Title: Plasminogen receptor with a C-terminal lysine (PLGRKT) in Chlorocebus sabaeus [A0A0D9R947]

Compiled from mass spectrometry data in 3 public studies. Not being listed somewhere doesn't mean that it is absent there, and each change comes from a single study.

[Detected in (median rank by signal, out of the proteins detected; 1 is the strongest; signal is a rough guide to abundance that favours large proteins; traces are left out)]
  Vero E6 cells [#1800 of 4000 (1 study)]
  Vero E6 cells (Chlorocebus sabaeus with Severe acute respiratory syndrome coronavirus 2) [#2200 of 4300 (2 studies, 1400 to 3000)]
  COS-7 cells [#5300 of 7900 (1 study)]